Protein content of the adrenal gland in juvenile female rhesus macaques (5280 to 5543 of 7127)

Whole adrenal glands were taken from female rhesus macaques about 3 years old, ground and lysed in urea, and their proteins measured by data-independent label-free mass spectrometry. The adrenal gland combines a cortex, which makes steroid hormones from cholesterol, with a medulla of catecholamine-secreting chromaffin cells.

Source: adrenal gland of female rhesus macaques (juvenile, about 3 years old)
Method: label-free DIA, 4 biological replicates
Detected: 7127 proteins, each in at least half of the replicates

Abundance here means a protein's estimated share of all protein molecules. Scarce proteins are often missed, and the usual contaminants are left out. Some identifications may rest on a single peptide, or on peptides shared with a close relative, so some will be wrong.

RPAP3 (RNA polymerase II-associated protein 3): 5.2 ppm; CCDC12 (Coiled-coil domain containing 12): 5.2 ppm; EGK_01890 (Sulfhydryl oxidase): 5.2 ppm; FTSJ3 (pre-rRNA processing protein FTSJ3): 5.2 ppm; A0A1D5RG09: 5.2 ppm; DIMT1 (rRNA adenine N(6)-methyltransferase): 5.2 ppm; EGK_02980 (Heme oxygenase 1): 5.2 ppm; I2CWT6: 5.2 ppm; EGK_14680 (Mediator of DNA damage checkpoint protein 1): 5.2 ppm.
WDR36 (WD repeat domain 36): 5.2 ppm; TNNI3K (TNNI3 interacting kinase): 5.2 ppm; KLHL42 (Kelch-like protein 42): 5.2 ppm; DIAPH1 (Protein diaphanous homolog 1): 5.2 ppm; VASN (Vasorin): 5.1 ppm; CPT1C (Carnitine palmitoyltransferase 1C): 5.1 ppm; ANKRD54 (Ankyrin repeat domain-containing protein 54): 5.1 ppm; TBK1 (Serine/threonine-protein kinase TBK1): 5.1 ppm; DIDO1 (Death-inducer obliterator 1): 5.1 ppm.
F6SE63: 5.1 ppm; WDR6 (tRNA (34-2'-O)-methyltransferase regulator WDR6): 5.1 ppm; USP15 (Ubiquitin carboxyl-terminal hydrolase): 5.1 ppm; PRMT3 (Protein arginine N-methyltransferase 3): 5.1 ppm; SAAL1 (Protein SAAL1): 5.1 ppm; GNB4 (G protein subunit beta 4): 5.1 ppm; NAA30 (N-alpha-acetyltransferase 30): 5.1 ppm; F7CSD2: 5.1 ppm; A0A1D5RF13: 5.1 ppm.
USP40 (Ubiquitin carboxyl-terminal hydrolase 40): 5.1 ppm; A0A1D5RE54: 5.1 ppm; PIGM (GPI alpha-1,4-mannosyltransferase I, catalytic subunit): 5.1 ppm; CALCRL (Calcitonin gene-related peptide type 1 receptor): 5.1 ppm; A0A1D5Q6X0: 5.1 ppm; AFG1L (AFG1-like ATPase): 5.1 ppm; NR4A1 (Nuclear receptor subfamily 4 group A member 1): 5.1 ppm; IMP3 (U3 small nucleolar ribonucleoprotein protein IMP3): 5.1 ppm; CMIP (C-Maf-inducing protein): 5.1 ppm.
DNAJC16 (DnaJ homolog subfamily C member 16): 5.1 ppm; EGK_18849 (Rab11 family-interacting protein 2): 5.1 ppm; EGK_15361 (Laminin subunit alpha-2): 5.1 ppm; PPP1R3D (Protein phosphatase 1 regulatory subunit): 5.1 ppm; LOC100427524 (Ficolin 2): 5.1 ppm; EGK_19482 (Integrin alpha-8): 5.1 ppm; BRD3 (Bromodomain containing 3): 5.1 ppm; MLLT1 (MLLT1 super elongation complex subunit): 5.1 ppm; SCAF11 (SR-related CTD associated factor 11): 5.1 ppm.
GAK (Cyclin-G-associated kinase): 5.1 ppm; ERGIC2 (Endoplasmic reticulum-Golgi intermediate compartment protein): 5.1 ppm; PRCC (Proline rich mitotic checkpoint control factor): 5.1 ppm; THAP11 (THAP domain-containing protein 11): 5.1 ppm; TBP (TATA-box binding protein): 5.1 ppm; A0A1D5QQ96: 5.1 ppm; LPCAT1 (Lysophosphatidylcholine acyltransferase 1): 5.1 ppm; NR2C2 (Nuclear receptor subfamily 2 group C member 2): 5.1 ppm; SLC25A21 (Mitochondrial 2-oxodicarboxylate carrier): 5.1 ppm.
EGK_12662 (HIRA-interacting protein 3): 5.1 ppm; BNIP2 (BCL2 interacting protein 2): 5.1 ppm; CADM3 (Cell adhesion molecule 3): 5.1 ppm; EGK_20075 (Factor VII-activating protease): 5.1 ppm; UBXN4 (UBX domain-containing protein 4): 5.1 ppm; A0A1D5R169: 5.1 ppm; A0A0H4LDT8 (Immunglobulin light chain variable region): 5.1 ppm; ISG15 (Ubiquitin-like protein ISG15): 5 ppm; EGK_13943 (Peroxisomal ATPase PEX1): 5 ppm.
CDRT4 (Golgi apparatus membrane protein TVP23 homolog): 5 ppm; BPTF (Bromodomain PHD finger transcription factor): 5 ppm; NELFCD (Negative elongation factor complex member C/D): 5 ppm; CCDC102A (Coiled-coil domain-containing protein 102A): 5 ppm; CLN6 (CLN6 transmembrane ER protein): 5 ppm; MPP2 (MAGUK p55 scaffold protein 2): 5 ppm; WDR54 (WD repeat domain 54): 5 ppm; RABL2B (RAB, member of RAS onco family like 2B): 5 ppm; INTS10 (Integrator complex subunit 10): 5 ppm.
HYCC2 (Hyccin PI4KA lipid kinase complex subunit 2): 5 ppm; UPRT (Uracil phosphoribosyltransferase homolog): 5 ppm; A0A1D5R7S6: 5 ppm; CAMK2B (calcium/calmodulin-dependent protein kinase): 5 ppm; BAD (BCL2 associated agonist of cell death): 5 ppm; EGK_09442 (Endoplasmic reticulum resident protein 58): 5 ppm; B6CJX9: 5 ppm; EGK_20706 (BTB domain-containing protein): 5 ppm; EXOSC10 (Exosome complex component 10): 5 ppm.
DNAJC2 (DnaJ homolog subfamily C member 2): 5 ppm; NBEA (Neurobeachin): 5 ppm; FBXW8 (F-box/WD repeat-containing protein 8): 5 ppm; EGK_15767 (Starch-binding domain-containing protein 1): 5 ppm; VRK1 (Serine/threonine-protein kinase VRK1): 5 ppm; F6VDM0: 5 ppm; F6RY62: 5 ppm; CDC27 (Cell division cycle protein 27 homolog): 5 ppm; LOC694538 (Guanylate binding protein 3): 5 ppm.
F7CH76: 5 ppm; MTSS1 (MTSS I-BAR domain containing 1): 5 ppm; MAN1A1 (alpha-1,2-Mannosidase): 5 ppm; SUMF1 (Formylglycine-generating enzyme): 5 ppm; SSNA1 (SS nuclear autoantigen 1): 5 ppm; TSEN34 (tRNA-splicing endonuclease subunit Sen34): 5 ppm; EGK_07874 (Uncharacterized protein): 5 ppm; LGALS8 (Galectin): 5 ppm; RETREG3 (Reticulophagy regulator family member 3): 5 ppm.
MCM8 (Cardiolipin synthase (CMP-forming)): 5 ppm; GSKIP (GSK3B interacting protein): 5 ppm; F6RA20: 4.9 ppm; SCAF1 (SR-related CTD associated factor 1): 4.9 ppm; TRRAP (Transformation/transcription domain associated protein): 4.9 ppm; C2orf64 (Cytochrome c oxidase assembly factor 5): 4.9 ppm; EGK_05529 (DNA-directed RNA polymerase subunit): 4.9 ppm; FAM120C (Family with sequence similarity 120 member C): 4.9 ppm; FBXO38 (F-box only protein 38 isoform b): 4.9 ppm.
EGK_13589 (Nuclear envelope pore membrane protein POM 121C): 4.9 ppm; TRMT6 (tRNA (adenine(58)-N(1))-methyltransferase non-catalytic subunit TRM6): 4.9 ppm; CCND3 (Mediator of RNA polymerase II transcription subunit 20): 4.9 ppm; RMND5A (RING-type E3 ubiquitin transferase): 4.9 ppm; ARMCX2 (Armadillo repeat containing X-linked 2): 4.9 ppm; EGK_18134 (C-type lectin domain family 14 member A): 4.9 ppm; HMGA1 (High mobility group protein HMG-I/HMG-Y): 4.9 ppm; TNPO2 (Transportin 2): 4.9 ppm; ZNF638 (Zinc finger protein 638): 4.9 ppm.
TBXAS1 (Thromboxane-A synthase): 4.9 ppm; YTHDF2 (YTH domain-containing family protein): 4.9 ppm; AP3M2 (AP-3 complex subunit mu-2): 4.9 ppm; A0A1D5R859: 4.9 ppm; B3GALT6 (Hexosyltransferase): 4.9 ppm; PHKA1 (Phosphorylase b kinase regulatory subunit): 4.9 ppm; VARS2 (Valine--tRNA ligase, mitochondrial): 4.9 ppm; F7BHL7: 4.9 ppm; SMIM1 (Small integral membrane protein 1): 4.9 ppm.
WAC (WW domain-containing adapter protein with coiled-coil): 4.9 ppm; ARHGEF40 (Rho guanine nucleotide exchange factor 40): 4.9 ppm; F7GHV7: 4.9 ppm; XXYLT1 (Xyloside xylosyltransferase 1): 4.9 ppm; SHOC2 (Leucine-rich repeat protein SHOC-2): 4.9 ppm; MRAS (Muscle RAS onco homolog): 4.9 ppm; DHX38 (RNA helicase): 4.9 ppm; PLXDC2 (Plexin domain containing 2): 4.9 ppm; A0A1D5Q208: 4.9 ppm.
PRPF38B (Pre-mRNA-splicing factor 38B): 4.9 ppm; A0A1D5Q699: 4.8 ppm; PLXND1 (Plexin-D1): 4.8 ppm; ELMO3 (Engulfment and cell motility 3): 4.8 ppm; SNX11 (Sorting nexin-11): 4.8 ppm; S100A13 (Protein S100-A13): 4.8 ppm; EGK_19808 (protein acetyllysine N-acetyltransferase): 4.8 ppm; G7MS36: 4.8 ppm; NDUFAF4 (NADH dehydrogenase [ubiquinone] 1 alpha subcomplex assembly factor 4): 4.8 ppm.
A0A0H4LJI9 (Immunglobulin light chain variable region): 4.8 ppm; ADAM15 (ADAM metallopeptidase domain 15): 4.8 ppm; CDK6 (cyclin-dependent kinase): 4.8 ppm; TTC7B (Tetratricopeptide repeat protein 7B): 4.8 ppm; AGFG2 (ArfGAP with FG repeats 2): 4.8 ppm; F6V8D4: 4.8 ppm; F7H5B5: 4.8 ppm; A0A1D5QXT8: 4.8 ppm; HOOK1 (Hook microtubule tethering protein 1): 4.8 ppm.
STARD3 (StAR-related lipid transfer protein 3): 4.8 ppm; A0A1D5QKT2: 4.8 ppm; AES (Amino-terminal enhancer of split isoform b): 4.8 ppm; MAN1A2 (alpha-1,2-Mannosidase): 4.8 ppm; ROBO1 (Roundabout guidance receptor 1): 4.8 ppm; TMEM63C (Transmembrane protein 63C): 4.8 ppm; DHRS13 (Dehydrogenase/reductase SDR family member 13): 4.8 ppm; TRIP11 (Thyroid receptor-interacting protein 11): 4.8 ppm; TUBGCP2 (Gamma-tubulin complex component): 4.8 ppm.
SPATS2L (SPATS2-like protein isoform a): 4.8 ppm; CXXC1 (CXXC-type zinc finger protein 1): 4.8 ppm; ATG9A (Autophagy-related protein 9): 4.8 ppm; CWC22 (Pre-mRNA-splicing factor CWC22 homolog): 4.8 ppm; A0A1D5QBS2: 4.8 ppm; PRKD3 (Serine/threonine-protein kinase): 4.8 ppm; SLC4A1AP (Solute carrier family 4 member 1 adaptor protein): 4.8 ppm; PDRG1 (p53 and DNA damage-regulated protein 1): 4.8 ppm; F6TVW3: 4.8 ppm.
GRB10 (Growth factor receptor bound protein 10): 4.8 ppm; A0A1D5RJM5: 4.8 ppm; A0A1D5Q2U9: 4.8 ppm; A0A1D5R4X3: 4.8 ppm; PHKG2 (phosphorylase kinase): 4.8 ppm; EGK_19558 (Junctional cadherin 5 associated): 4.8 ppm; A0A1D5Q443: 4.7 ppm; EGK_11721 (LIM domain-containing protein 1): 4.7 ppm; PLCL1 (Phosphoinositide phospholipase C): 4.7 ppm.
EGK_01275 (Acyl-coenzyme A thioesterase THEM4): 4.7 ppm; EGK_13296 (GC-rich sequence DNA-binding factor 1): 4.7 ppm; TAF4 (TATA-box binding protein associated factor 4): 4.7 ppm; TBC1D23 (TBC1 domain family member 23): 4.7 ppm; PPP6R2 (Protein phosphatase 6 regulatory subunit 2): 4.7 ppm; RBM19 (RNA binding motif protein 19): 4.7 ppm; A0A1D5QIE9: 4.7 ppm; STX1B (Syntaxin-1B): 4.7 ppm; EGLN1 (hypoxia-inducible factor-proline dioxygenase): 4.7 ppm.
A0A1D5QW74: 4.7 ppm; F7HEY9: 4.7 ppm; TAP2 (Antigen peptide transporter 2): 4.7 ppm; NME7 (NME/NM23 family member 7): 4.7 ppm; PLEKHF1 (Pleckstrin homology domain-containing family F member 1): 4.7 ppm; NAT1 (arylamine N-acetyltransferase): 4.7 ppm; LSG1 (Large subunit GTPase 1 homolog): 4.7 ppm; UCK1 (Uridine-cytidine kinase): 4.7 ppm; TMEM115 (Transmembrane protein 115): 4.7 ppm.
CPSF4 (Cleavage and polyadenylation specificity factor subunit 4): 4.7 ppm; STX18 (Syntaxin-18): 4.7 ppm; ARHGEF18 (Rho guanine nucleotide exchange factor 18 isoform b): 4.7 ppm; GNAZ (Guanine nucleotide-binding protein G(z) subunit alpha): 4.7 ppm; F6Y2W7 (60S ribosomal protein L7-like 1): 4.7 ppm; SCML2 (Sex comb on midleg-like protein 1): 4.7 ppm; EGK_19412 (Pitrilysin metalloproteinase 1): 4.7 ppm; ULK3 (Serine/threonine-protein kinase ULK3): 4.7 ppm; KDM3B (Lysine-specific demethylase): 4.7 ppm.
PTGES3L (Alanyl-tRNA editing protein Aarsd1): 4.7 ppm; FAM151B (Family with sequence similarity 151 member B): 4.7 ppm; ADM (Pro-adrenomedullin): 4.7 ppm; ANAPC1 (Anaphase-promoting complex subunit 1): 4.7 ppm; FBXO6 (F-box protein 6): 4.7 ppm; ARRB2 (Beta-arrestin-2): 4.7 ppm; A0A1D5QPJ6: 4.7 ppm; RTN1 (Reticulon): 4.7 ppm; ARAF (non-specific serine/threonine protein kinase): 4.6 ppm.
CRP (Pentraxin family member): 4.6 ppm; A0A1D5Q4R2: 4.6 ppm; PIGK (GPI-anchor transamidase): 4.6 ppm; BBS2 (Bardet-Biedl syndrome 2 protein homolog): 4.6 ppm; DPYSL5 (Dihydropyrimidinase-related protein 5): 4.6 ppm; SHARPIN (Sharpin): 4.6 ppm; FHL5 (Four and a half LIM domains protein 5): 4.6 ppm; A0A1D5RAY5: 4.6 ppm; F6V9N7: 4.6 ppm.
NOVA2 (NOVA alternative splicing regulator 2): 4.6 ppm; KCNAB2 (Voltage-gated potassium channel subunit beta-2): 4.6 ppm; EGK_14450 (Desmoplakin): 4.6 ppm; CELF6 (CUGBP Elav-like family member 6 isoform 1): 4.6 ppm; TOP3B (DNA topoisomerase): 4.6 ppm; F7F619: 4.6 ppm; PCNT (Pericentrin): 4.6 ppm; BCO2 (Carotenoid-cleaving dioxygenase, mitochondrial): 4.6 ppm; CA13 (Carbonic anhydrase): 4.6 ppm.
TSC22D3 (TSC22 domain family protein 3): 4.6 ppm; A0A1D5Q4R3: 4.6 ppm; FAM118A (Family with sequence similarity 118 member A): 4.6 ppm; PTDSS1 (Phosphatidylserine synthase): 4.6 ppm; LTBP3 (Latent-transforming growth factor beta-binding protein 3): 4.6 ppm; THBS3 (Thrombospondin 3): 4.6 ppm; IREB2 (Iron-responsive element-binding protein 2): 4.6 ppm; HAAO (3-hydroxyanthranilate 3,4-dioxygenase): 4.6 ppm; A0A1D5RAZ0: 4.6 ppm.
VAMP4 (Vesicle-associated membrane protein 4): 4.6 ppm; TUSC3 (Tumor suppressor candidate 3): 4.6 ppm; MRTFB (Myocardin related transcription factor B): 4.6 ppm; MIER1 (Mesoderm induction early response protein 1): 4.6 ppm; VPRBP (DDB1- and CUL4-associated factor 1): 4.6 ppm; C1R (Complement C1r subcomponent): 4.6 ppm; GBP3 (Guanylate-binding protein 3): 4.6 ppm; VPS72 (Vacuolar protein sorting 72 homolog): 4.6 ppm; CRISP3 (Cysteine rich secretory protein 3): 4.6 ppm.
MRPL57 (Mitochondrial ribosomal protein L57): 4.6 ppm; MIDEAS (Mitotic deacetylase associated SANT domain protein): 4.6 ppm; F7GMQ6: 4.6 ppm; F6QCX2: 4.6 ppm; EGK_04468 (Secretory phospholipase A2 receptor): 4.6 ppm; CTNNA2 (Catenin alpha-2): 4.6 ppm; SV2B (Synaptic vesicle glycoprotein 2B): 4.6 ppm; EIF4ENIF1 (Eukaryotic translation initiation factor 4E nuclear import factor 1): 4.6 ppm; STK38L (non-specific serine/threonine protein kinase): 4.5 ppm.
F7HJX5: 4.5 ppm; PTPRC (Receptor-type tyrosine-protein phosphatase C): 4.5 ppm; PHYKPL (5-phosphohydroxy-L-lysine phospho-lyase): 4.5 ppm.